## Plasmodium falciparum PF3D7_1462600, Uncharacterized protein

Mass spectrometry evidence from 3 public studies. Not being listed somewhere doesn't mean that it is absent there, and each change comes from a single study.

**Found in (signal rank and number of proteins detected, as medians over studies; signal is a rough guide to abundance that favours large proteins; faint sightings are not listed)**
* stage V gametocytes	rank 480 of 2300 (1 study)
* cultured cells	rank 910 of 4200 (1 study)
* gametocytes	rank 3200 of 4700 (1 study)

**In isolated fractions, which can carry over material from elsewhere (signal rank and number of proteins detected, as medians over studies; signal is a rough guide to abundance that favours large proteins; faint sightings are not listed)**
* gametocytes, 25-35% sucrose fraction	rank 140 of 1600 (1 study)
* gametocytes, 45-60% sucrose fraction	rank 340 of 1700 (1 study)
* gametocytes, 35-45% sucrose fraction	rank 400 of 1700 (1 study)

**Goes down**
* Plasmodium falciparum parasites in cultured human red blood cells, whole cell lysate | GID2 knockout vs wild type | 1.9× (n=5)
* Plasmodium falciparum gametocytes in cultured human red blood cells | GD1 knockout vs wild type, day 3 | 2.2× (n=5)
* Plasmodium falciparum gametocytes in cultured human red blood cells | GD1 knockout vs wild type, day 5 | 3.1× (n=5)
* Plasmodium falciparum IGP2 gametocytes in cultured human red blood cells | DPL deletion vs wild type, day 6 | 6.1× (n=4)
* Plasmodium falciparum IGP2 gametocytes in cultured human red blood cells | DPL deletion vs wild type, day 9 | 9.6× (n=4)
* Plasmodium falciparum IGP2 gametocytes in cultured human red blood cells | DPL deletion vs wild type, day 12 | 10× (n=4)